Title: Suppressor of zyg-1 protein 20 (szy-20) in Caenorhabditis elegans [G5EGU9]

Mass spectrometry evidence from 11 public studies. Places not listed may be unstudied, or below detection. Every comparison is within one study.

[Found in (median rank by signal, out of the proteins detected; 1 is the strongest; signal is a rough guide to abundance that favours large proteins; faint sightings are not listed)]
- whole organism; no. 1600 of 4500 (3 studies, 1300 to 2500)
- young adult; no. 2300 of 5400 (1 study)
- whole body; no. 2700 of 5100 (3 studies, 2700 to 3900)
- whole animal; no. 3100 of 5200 (2 studies, 2600 to 3600)

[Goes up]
- day 5 vs day 1 of adulthood, wild type [whole adult C. elegans worms]: 2.4-fold (n=4)

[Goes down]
- adult day 12 vs adult day 2, both control RNAi [whole adult Caenorhabditis elegans worms fed E. coli HT115]: 1.5-fold (n=5)

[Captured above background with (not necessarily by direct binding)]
- DAF-16::TurboID pull-down vs control line pull-down, wild-type background [streptavidin pull-downs of biotinylated proteins from whole Caenorhabditis elegans animals]: quantified only in DAF-16 wild type (n=3)
- DAF-16::TurboID pull-down in daf-2(e1370) vs control line pull-down [streptavidin pull-downs of biotinylated proteins from whole Caenorhabditis elegans animals]: quantified only in DAF-16 daf-2 (n=3)
- UV-crosslinked vs non-crosslinked oligo(dT) capture, wild type [oligo(dT) pull-downs from young adult wild-type Caenorhabditis elegans worms]: 12-fold (n=2)
- UV-crosslinked vs non-crosslinked oligo(dT) capture, vhl-1(ok161) mutant [oligo(dT) pull-downs from young adult vhl-1(ok161) mutant Caenorhabditis elegans worms]: 14-fold (n=2)